# wbpH Probable glycosyltransferase WbpH, Pseudomonas aeruginosa

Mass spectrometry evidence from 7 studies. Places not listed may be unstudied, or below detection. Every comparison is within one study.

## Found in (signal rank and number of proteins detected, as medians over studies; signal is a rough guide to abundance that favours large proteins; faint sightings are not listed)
- cultured cells | #1000 of 3300 (5 studies, 980 to 1300)
- cultured cells (Pseudomonas aeruginosa with Pseudomonas phage phiKZ) | #1200 of 3000 (2 studies, 1100 to 1300)
- intracellular in epithelial cells (Pseudomonas aeruginosa with Homo sapiens) | #2000 of 4200 (1 study)

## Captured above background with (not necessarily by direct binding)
- heme probe IW02 vs DMSO, in probe-labelled, biotin-enriched proteins from Pseudomonas aeruginosa PAO1 cells: 2.4-fold (n=4)